Title: Pyruvate carboxylase 1 (PYC1), Saccharomyces cerevisiae

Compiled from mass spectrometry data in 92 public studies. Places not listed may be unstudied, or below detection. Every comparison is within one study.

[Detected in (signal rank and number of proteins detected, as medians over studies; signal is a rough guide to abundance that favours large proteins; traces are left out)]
* meiotic cells; #85 of 2600 (1 study)
* colonies; #160 of 2500 (1 study)
* cultured cells; #530 of 2900 (84 studies, middle half 260 to 880)
* yeast bread (Triticum aestivum with Saccharomyces cerevisiae); #880 of 1400 (1 study)

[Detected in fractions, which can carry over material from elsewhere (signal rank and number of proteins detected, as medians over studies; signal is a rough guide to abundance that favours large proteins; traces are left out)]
* cultured cells, nucleus; #530 of 3400 (1 study)
* cultured cells, cytosol; #620 of 2600 (1 study)
* cultured cells, mitochondria; #880 of 4100 (1 study)

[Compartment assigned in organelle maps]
* cytosol; yeast cells

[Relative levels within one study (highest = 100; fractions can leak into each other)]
* fractions of cultured cells: whole 100, crude membranes 16, carbonate-washed membranes 12, ER membranes, Rtn1 immunoisolation 10
* fractions of cultured cells: cytosol 100, 1,000 g pellet 20, 3,000 g pellet 15, 24,000 g pellet 15, down to 78,000 g pellet 2

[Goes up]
* Saccharomyces cerevisiae cells; stationary phase vs logarithmic phase, both in YPD medium: 6.3-fold (n=2)
* wild-type Saccharomyces cerevisiae cells grown in SCD medium; tunicamycin (4 h) vs untreated: 1.6-fold (n=4)
* soluble fraction of Saccharomyces cerevisiae cultures; 37 °C for 30 min then recovery at 25 °C vs 25 °C: 3.7-fold (n=3)
* glucose-limited chemostat cultures of Saccharomyces cerevisiae CEN.PK113-7D; two-compartment scale-down system with glucose gradients vs single well-mixed chemostat: 1.5-fold (n=18)
* chromatin fraction of alpha-factor G1-arrested Saccharomyces cerevisiae cells; Zeocin vs untreated, in wild-type cells: 1.3-fold (n=3)
* Saccharomyces cerevisiae cells; Hsf1 depletion with Msn2/Msn4 deletion vs wild type, at 37 °C for 60 min: 3.1-fold (n=3)
* Saccharomyces cerevisiae whole-cell lysates from liquid culture; 48 h vs 24 h of growth, wild type: 2.1-fold (n=4)
* clarified lysate of Saccharomyces cerevisiae BY4742 cells from log-phase culture; desiccated and rehydrated soluble fraction vs total lysate: 1.6-fold (n=3)
* Saccharomyces cerevisiae cells; ethanol vs glucose as carbon source, wild type: 4.4-fold (n=4)
* whole cells of Saccharomyces cerevisiae strain BY4741; oleate vs glucose as carbon source: 3-fold (n=4)

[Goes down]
* BY4741 yeast cells; NatA knockout vs wild type, both grown on glycerol: 1.6-fold (n=3)
* Saccharomyces cerevisiae cells; 2 h recovery vs YPE growth, wild type: 1.8-fold (n=3)

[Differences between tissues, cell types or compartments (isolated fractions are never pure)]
* Saccharomyces cerevisiae cells expressing Elo3 bait grown in SCD complete medium; Elo3-isolated ER membranes vs whole cell lysate: 4-fold lower (n=3)
* Saccharomyces cerevisiae cells expressing Rtn1 bait grown in SCD complete medium; Rtn1-isolated ER membranes vs whole cell lysate: 3.4-fold lower (n=3)